**C-C chemokine receptor type 1 (Ccr1) in Mus musculus**

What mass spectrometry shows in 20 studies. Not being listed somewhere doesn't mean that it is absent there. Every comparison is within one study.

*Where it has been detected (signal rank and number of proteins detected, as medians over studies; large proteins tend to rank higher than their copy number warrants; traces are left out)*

- Hoxb8-derived neutrophils [#600 of 3900 (1 study)]
- peritoneal macrophages [#1300 of 6800 (1 study)]
- spinal cord macrophages [#1800 of 8400 (1 study)]
- osteoclasts [#1200 of 3400 (1 study)]
- synovial fluid [#1100 of 2000 (1 study)]
- blood basophils [#1600 of 3700 (1 study)]
- lung neutrophils [#2100 of 4200 (1 study)]
- blood myeloid cells [#2600 of 6000 (1 study)]
- bone marrow neutrophils [#2400 of 4100 (2 studies, 2100 to 2600)]
- colon [#4300 of 8800 (3 studies, 4100 to 6100)]
- bone marrow-derived macrophages [#3900 of 6100 (1 study)]

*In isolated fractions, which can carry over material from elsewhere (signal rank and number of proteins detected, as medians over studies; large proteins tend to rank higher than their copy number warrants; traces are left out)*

- bone marrow, membranes [#1300 of 8500 (1 study)]

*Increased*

- spared nerve injury vs sham, 10 days after surgery, in L3-5 dorsal root ganglia of 4-week-old male mice: 1.7× (n=6)
- spared nerve injury vs sham, 14 days after surgery, in L3-5 dorsal root ganglia of 12-week-old female mice: 1.9× (n=5)
- day 4 neutrophils vs day 0 progenitors, control cells, in neutrophils differentiated from mouse Hoxb8 cells for 4 days vs mouse Hoxb8 cell-derived progenitors, before differentiation: quantified only in d4 control (n=3)
- IL-4 and IL-33 vs untreated, in cultured primary mouse mast cells: 2.3× (n=4)

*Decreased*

- TLR9 ligand added vs none, in wild-type B cells stimulated with anti-IgM and anti-CD40, in splenic CD23+ B cells from mice, purified and stimulated in vitro: 4.9× (n=4)
- TLR9 ligand added vs none, in Rock1 knockout B cells stimulated with anti-IgM and anti-CD40, in splenic CD23+ B cells from mice, purified and stimulated in vitro: 4× (n=4)
- Slc6a6 (TauT) knockout vs wild type, in Lin-negative leukemia stem cells sorted from spleens of leukemic mice: 2.3× (n=5)
- cold (5 °C) vs thermoneutral (30 °C), 3 weeks, in subcutaneous white adipose tissue of male C57BL/6J mice: 3.2× (n=5)